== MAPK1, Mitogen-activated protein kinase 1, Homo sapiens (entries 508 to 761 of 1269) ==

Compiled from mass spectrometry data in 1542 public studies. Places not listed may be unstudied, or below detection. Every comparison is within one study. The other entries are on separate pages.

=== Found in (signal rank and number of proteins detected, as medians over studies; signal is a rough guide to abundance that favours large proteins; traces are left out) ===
- cervical squamous cell carcinoma cells: #1100 of 6300 (1 study)
- HL-60 cells: #940 of 4600 (6 studies, 510 to 1300)
- H4 neuroglioma cells: #820 of 3500 (1 study)
- HEK293T cells (Homo sapiens with Human immunodeficiency virus 2): #400 of 820 (1 study)
- naive B cells: #800 of 3300 (2 studies, 660 to 930)
- MDA-MB-231 cells: #910 of 4300 (36 studies, middle half 810 to 1200)
- A549 cells: #1100 of 6300 (26 studies, middle half 1000 to 1500)
- seminal vesicle: #590 of 1800 (1 study)
- UM-UC-3 cells: #890 of 4100 (2 studies, 810 to 970)
- induced pluripotent stem cells: #1200 of 7000 (20 studies, middle half 910 to 1400)
- carotid artery: #650 of 2200 (1 study)
- prostate cancer cells: #1200 of 7100 (3 studies, 780 to 2500)
- AC16 cells (Homo sapiens with Severe acute respiratory syndrome coronavirus 2): #920 of 4400 (1 study)
- H441 cells: #1200 of 7600 (3 studies, 850 to 1700)
- MEL202 R625G-DEG cells: #1200 of 7900 (1 study)
- colorectal tumor: #890 of 4000 (5 studies, 490 to 3300)
- WPMY-1 cells: #770 of 3100 (1 study)
- interventricular septum: #1000 of 5400 (1 study)
- colorectal cancer organoids: #1100 of 6300 (2 studies, 1100 to 1200)
- CD34+ bone marrow cells: #900 of 4100 (1 study)
- epiretinal membrane: #480 of 1200 (1 study)
- HK-2 cells (Homo sapiens with Severe acute respiratory syndrome coronavirus 2): #920 of 4300 (1 study)
- colon submucosa/wall: #770 of 3000 (1 study)
- DKFZ-BT66 cells: #1100 of 5700 (1 study)
- Panc-1 cells: #1100 of 5600 (8 studies, middle half 860 to 1300)
- bone marrow: #870 of 3800 (2 studies, 750 to 1000)
- RPTEC/TERT1 cells: #730 of 2700 (1 study)
- MOLT-16 cells: #820 of 3400 (1 study)
- brown adipocytes: #780 of 3100 (1 study)
- sural nerve: #430 of 920 (1 study)
- reticulocytes: #490 of 1200 (1 study)
- DLD-1 cells: #930 of 4200 (8 studies, middle half 800 to 1000)
- MFM223 and MDA-MB-231 cells: #1200 of 6900 (1 study)
- peripheral blood AML blasts: #1100 of 5500 (1 study)
- CCRF-CEM cells: #870 of 3600 (1 study)
- prostate cancer organoids: #1200 of 7100 (1 study)
- A549-hACE2 cells (Homo sapiens with Severe acute respiratory syndrome coronavirus 2): #1200 of 6700 (1 study)
- LNCaP cells: #1000 of 5000 (8 studies, middle half 870 to 1100)
- brainstem organoids: #800 of 3000 (1 study)
- amnion: #670 of 2100 (1 study)
- A2780 cells: #1100 of 6100 (4 studies, 800 to 1400)
- MM6 cells: #1100 of 5900 (1 study)
- BT-549 cells: #1100 of 5900 (4 studies, 610 to 1500)
- P12-ICHIKAWA cells: #840 of 3300 (1 study)
- femoral artery: #880 of 3600 (1 study)
- A549 cells (Homo sapiens with Simian adenovirus Y25 with Severe acute respiratory syndrome coronavirus 2): #1200 of 6400 (1 study)
- THP-1 cells: #980 of 4400 (19 studies, middle half 760 to 1400)
- CD4+CCR6+ T cells: #1000 of 5000 (1 study)
- peripheral nerve: #310 of 450 (1 study)
- A549-hACE2 cells: #1200 of 6700 (1 study)
- olfactory mucosa: #850 of 3300 (1 study)
- 2102Ep cells: #830 of 3200 (1 study)
- myotubes: #740 of 2500 (3 studies, 520 to 1100)
- intestinal organoid monolayers (Homo sapiens with microbial community): #1200 of 6300 (1 study)
- adipose-derived stem cells: #820 of 3100 (1 study)
- iPSC-derived podocytes: #860 of 3400 (1 study)
- MCF10A cells: #1000 of 4500 (10 studies, middle half 770 to 1200)
- iPSC-derived cardiac cells: #1200 of 6800 (1 study)
- T24 cells: #980 of 4400 (4 studies, 560 to 1200)
- cardiac organoids: #1100 of 5200 (2 studies, 950 to 1200)
- 451Lu cells: #940 of 4000 (1 study)
- testis: #1100 of 5700 (1 study)
- hCMEC/D3 cells: #1100 of 5500 (2 studies, 990 to 1200)
- colon organoids: #870 of 3300 (3 studies, 590 to 1000)
- lung airway cells: #580 of 1500 (1 study)
- HPDE cells: #760 of 2500 (1 study)
- esophagus: #790 of 2800 (6 studies, 490 to 1000)
- MelJuSo cells: #1100 of 5000 (2 studies, 870 to 1300)
- lymph node: #680 of 2000 (1 study)
- Mono-Mac-6 cells: #1200 of 6000 (1 study)
- U1 cells (Homo sapiens with Human immunodeficiency virus 1): #1200 of 6400 (1 study)
- JJN-3 cells: #1400 of 8400 (1 study)
- SK-HEP-1 cells: #910 of 3600 (1 study)
- tumor interstitial fluid: #720 of 2200 (1 study)
- U937 cells: #1100 of 5400 (6 studies, 710 to 2900)
- Hs 578T cells: #1100 of 5600 (2 studies, 1100 to 1200)
- HFFF-TERT fibroblasts (Homo sapiens with Human betaherpesvirus 5): #1300 of 7000 (2 studies, 1000 to 1500)
- SW620 cells: #1100 of 5000 (6 studies, 850 to 1600)
- SH-SY5Y cells: #1300 of 7300 (14 studies, middle half 1000 to 1800)
- BEAS-2B cells: #1100 of 5100 (2 studies, 1000 to 1100)
- OVSAHO cells: #1100 of 5000 (1 study)
- iPSC-derived cardioids: #1000 of 4600 (1 study)
- upper respiratory tract swabs (Homo sapiens with Severe acute respiratory syndrome coronavirus 2): #530 of 1200 (1 study)
- HSMM-C3 cells: #980 of 4100 (1 study)
- C1R cells: #730 of 2200 (1 study)
- pancreatic tumor epithelium: #870 of 3200 (1 study)
- NCI-H838 cells: #870 of 3100 (1 study)
- saliva: #540 of 1200 (1 study)
- CD4+ T cells: #1100 of 5200 (4 studies, 740 to 4100)
- left ventricle myocardium: #810 of 2700 (2 studies, 720 to 910)
- SU.86.86 cells: #1400 of 7900 (1 study)
- pancreatic ductal adenocarcinoma xenograft (Homo sapiens with Mus musculus): #820 of 2800 (1 study)
- kidney: #880 of 3200 (7 studies, 510 to 2200)
- PEER cells: #910 of 3400 (1 study)
- iPSC-derived cardiomyocytes: #1100 of 4600 (8 studies, middle half 900 to 1600)
- RPE1 cells: #860 of 3000 (5 studies, 510 to 1300)
- anus: #790 of 2600 (1 study)
- pancreatic tumor stroma: #690 of 1900 (1 study)
- urinary bladder: #1100 of 4600 (1 study)
- MDA-MB-468 cells: #1200 of 5600 (5 studies, 670 to 2200)
- cytotrophoblast progenitor cells: #850 of 2900 (1 study)
- H1688 cells: #730 of 2200 (1 study)
- ACHN cells: #930 of 3400 (1 study)
- T-REx-293 cells: #1300 of 7100 (2 studies, 1100 to 1600)
- sputum: #680 of 1800 (3 studies, 430 to 1100)
- esophageal epithelium: #790 of 2500 (1 study)
- HMC3 cells: #1400 of 8100 (2 studies, 1100 to 1700)
- Calu-3 cells: #1400 of 7400 (2 studies, 1100 to 1600)
- HT-1080 cells: #1100 of 5000 (5 studies, 710 to 1500)
- NCI-H929 cells: #1500 of 8500 (1 study)
- drain fluid: #610 of 1500 (1 study)
- pericytes: #1300 of 6500 (1 study)
- HPAC cells: #780 of 2400 (3 studies, 760 to 970)
- MOLM-13 cells: #1200 of 5800 (3 studies, 840 to 1300)
- ME-1 cells: #1200 of 5800 (1 study)
- adrenal medulla: #790 of 2400 (1 study)
- HT-29 cells: #1400 of 7100 (6 studies, 950 to 2800)
- pancreatic cancer cells: #1300 of 6300 (3 studies, 960 to 2700)
- Ewing sarcoma xenograft tumors (Homo sapiens with Mus musculus): #1200 of 5600 (1 study)
- T cells: #990 of 3700 (7 studies, 560 to 1300)
- decidua: #700 of 1900 (1 study)
- LM3 cells: #1200 of 5300 (1 study)
- bone marrow stromal stem cells: #980 of 3700 (1 study)
- lens: #480 of 880 (2 studies, 360 to 600)
- tumor: #1300 of 6200 (1 study)
- Kasumi-1 cells: #1100 of 4500 (3 studies, 1000 to 1300)
- HBEC3-KT cells: #1100 of 4600 (1 study)
- iPSC-derived endothelial cells: #1300 of 6700 (1 study)
- Caki-2 cells: #930 of 3300 (1 study)
- inner limiting membrane: #420 of 670 (1 study)
- small intestine epithelium: #480 of 890 (1 study)
- CD8+ T cells: #840 of 2600 (3 studies, 580 to 1200)
- Ramos cells: #1100 of 4500 (5 studies, 1000 to 1300)
- NCI-H2030 cells: #1200 of 5600 (2 studies, 1000 to 1400)
- iPSC-derived neural cells: #1500 of 8300 (1 study)
- iPSC-derived cardiomyocyte differentiation culture: #1100 of 4400 (1 study)
- RCC4 cells: #1300 of 6300 (1 study)
- T-ALL cells: #1400 of 7500 (1 study)
- SK-N-SH cells (Homo sapiens with Severe acute respiratory syndrome coronavirus 2): #1100 of 4600 (1 study)
- paraganglioma: #970 of 3500 (1 study)
- B cells: #890 of 2900 (3 studies, 710 to 1200)
- Huh7 cells (Homo sapiens with MERS coronavirus): #1400 of 6900 (1 study)
- THP-1 cells (Homo sapiens with Mycobacterium marinum): #920 of 3100 (1 study)
- luminal progenitor cells: #1300 of 5800 (1 study)
- anterior lens capsule: #1200 of 5500 (1 study)
- kidney cortex: #1100 of 4600 (2 studies, 950 to 1300)
- A375R cells: #1300 of 5600 (1 study)
- SK-MEL-2 cells: #1400 of 6600 (1 study)
- Hs 766T cells: #820 of 2400 (2 studies, 820 to 840)
- SK-N-BE(2) cells: #1400 of 6600 (2 studies, 1200 to 1500)
- LM2 cells: #1500 of 7400 (1 study)
- ascending colon: #800 of 2300 (1 study)
- pleura: #1300 of 5500 (1 study)
- HD-MB03 cells: #1100 of 4300 (2 studies, 560 to 1700)
- THP-1 macrophages (Homo sapiens with Vaccinia virus): #1400 of 7200 (1 study)
- menstrual blood-derived mesenchymal stem cells: #610 of 1300 (1 study)
- WaGa cells (Homo sapiens with Merkel cell polyomavirus): #1100 of 4200 (1 study)
- A549 cells (Homo sapiens with Human adenovirus C serotype 5): #1300 of 5600 (1 study)
- epithelial cells: #920 of 2900 (1 study)
- internal thoracic artery endothelial cells: #940 of 3000 (1 study)
- TIG-3 cells: #1400 of 6700 (1 study)
- NB1 cells: #1600 of 8300 (2 studies, 1300 to 1900)
- ECRF24 cells: #990 of 3300 (1 study)
- EBC-1 cells: #1400 of 7100 (1 study)
- left ventricle: #1200 of 5000 (5 studies, 640 to 1800)
- LNCaP-abl cells: #750 of 1900 (1 study)
- temporal artery: #1100 of 4200 (1 study)
- skeletal muscle organoids: #520 of 920 (1 study)
- SW1710 cells: #870 of 2500 (1 study)
- endometrial organoids: #570 of 1100 (1 study)
- ileum: #1000 of 3500 (1 study)
- proximal tubular epithelial cells: #1400 of 6400 (1 study)
- fibroblasts (Homo sapiens with Murine respirovirus): #1500 of 7300 (1 study)
- jejunal enteroids: #1400 of 6700 (1 study)
- PANC-1 and stellate cell co-culture: #820 of 2200 (1 study)
- hESC-derived organoids: #1500 of 7200 (1 study)
- H4 cells: #1300 of 5100 (1 study)
- head and neck squamous cell carcinoma tumor: #1700 of 9200 (1 study)
- 786-O cells: #720 of 1600 (3 studies, 240 to 1100)
- vertebra bone marrow: #1300 of 5400 (1 study)
- OVCAR-3 cells: #1700 of 8700 (2 studies, 780 to 2500)
- LNCaP AI cells: #1500 of 6700 (1 study)
- NCI-H23 cells: #1300 of 5400 (2 studies, 1200 to 1400)
- VCaP cells: #1400 of 6300 (2 studies, 1300 to 1600)
- HCA2 fibroblasts: #800 of 2000 (1 study)
- A549 cells (Homo sapiens with Severe acute respiratory syndrome coronavirus 2): #1100 of 4100 (4 studies, 830 to 1600)
- fibroblasts (Homo sapiens with human cytomegalovirus): #1500 of 6600 (1 study)
- MM.1S cells: #1400 of 5600 (8 studies, middle half 1100 to 1600)
- endometrium: #1100 of 4000 (1 study)
- muscle-tendon tissue: #990 of 3000 (1 study)
- lymphoblastoid cells: #1100 of 3600 (2 studies, 690 to 1500)
- ABC-1 cells: #1000 of 3300 (1 study)
- HPB-ALL cells: #1000 of 3200 (1 study)
- pluripotent stem cells: #1400 of 5600 (1 study)
- HepaRG cells: #860 of 2200 (3 studies, 750 to 1100)
- H9 embryonic stem cells: #1200 of 4600 (1 study)
- SW480 and SW620 cells: #1100 of 3700 (1 study)
- MDA-MB-415 cells: #1200 of 4000 (1 study)
- pericytes (Homo sapiens with Human immunodeficiency virus 1 with Severe acute respiratory syndrome coronavirus 2): #1500 of 6500 (1 study)
- CHME3 cells: #1100 of 3800 (1 study)
- 143B cells: #1200 of 4500 (1 study)
- imBMEP-A cells: #1100 of 3500 (1 study)
- lung microvascular endothelial cells: #1300 of 4600 (1 study)
- MKL-1 cells (Homo sapiens with Merkel cell polyomavirus): #1200 of 3900 (1 study)
- pancreatic cancer cell lines: #1100 of 3500 (1 study)
- DKFZ-BT40 cells: #1400 of 5600 (1 study)
- RH36 cells: #1200 of 4300 (1 study)
- infected red blood cells (Plasmodium falciparum with Homo sapiens): #820 of 1900 (1 study)
- type 1 skeletal muscle fibers: #810 of 1900 (1 study)
- pericytes (Homo sapiens with Severe acute respiratory syndrome coronavirus 2): #1500 of 6500 (1 study)
- SUP-T1 cells: #980 of 2700 (2 studies, 950 to 1000)
- olfactory neuroepithelial cells: #1000 of 2900 (1 study)
- iPS cells: #1200 of 3800 (4 studies, 1100 to 1700)
- adipocytes: #1200 of 3700 (2 studies, 640 to 1700)
- SNU-387 cells: #1500 of 6300 (2 studies, 660 to 2400)
- hTERT-BJ-5ta fibroblasts: #910 of 2300 (1 study)
- HEK293T cells (Homo sapiens with Human immunodeficiency virus 1): #540 of 800 (1 study)
- SK-N-BE(2)-C cells: #1300 of 4700 (1 study)
- T47D cells: #1200 of 4300 (8 studies, middle half 1100 to 1600)
- neuroblastoma cells: #760 of 1600 (3 studies, 310 to 2200)
- cortical neurons: #890 of 2200 (1 study)
- leukocytes: #570 of 880 (1 study)
- PeTa cells: #1200 of 3700 (1 study)
- BT40 cells: #1300 of 4600 (1 study)
- liver: #1300 of 4700 (19 studies, middle half 1100 to 1700)
- diffuse intrinsic pontine glioma cells: #1000 of 2600 (1 study)
- bone marrow leukemic blasts: #920 of 2200 (1 study)
- OVCAR-8 cells: #1500 of 6000 (3 studies, 1200 to 1700)
- Capan-2 cells: #970 of 2400 (3 studies, 490 to 1100)
- kidney organoids: #1200 of 3800 (2 studies, 880 to 1600)
- SK-N-BE(2) cells (Homo sapiens with Human alphaherpesvirus 3): #1500 of 5600 (1 study)
- cartilage chondrocytes: #1100 of 3100 (1 study)
- HCT-15 cells: #1500 of 5900 (2 studies, 770 to 2300)
- RT-112 cells: #1000 of 2600 (2 studies, 630 to 1400)
- jejunal enterocytes: #1600 of 6200 (1 study)
- HCC1937 cells: #1300 of 4100 (1 study)
- jejunal mucosa: #1600 of 6400 (1 study)
- Patu-T cells: #1100 of 2800 (1 study)
- heart left ventricle: #1500 of 5500 (3 studies, 1400 to 1600)
- PL45 cells: #1000 of 2500 (1 study)
- PSN1 cells: #1900 of 8900 (1 study)
- HPAF-II cells: #1100 of 2700 (3 studies, 840 to 1100)
- 1BR3-hTERT cells: #1700 of 7400 (1 study)
- KBM-7 cells: #1800 of 7500 (1 study)
- MOLT-4 cells: #1500 of 5600 (2 studies, 1000 to 2000)
- C3A cells: #1200 of 3400 (1 study)
- proximal colon: #800 of 1600 (1 study)
- occipital artery: #1300 of 4200 (1 study)
- skeletal muscle fibers: #950 of 2200 (7 studies, 140 to 2200)
- mural thrombus: #850 of 1700 (1 study)
- colon cancer cells: #1600 of 6100 (1 study)
- trophectoderm stem cells: #1100 of 3000 (1 study)
- BE(2)-C cells: #1500 of 5400 (2 studies, 1200 to 1900)
- endometrial stromal cells: #740 of 1300 (1 study)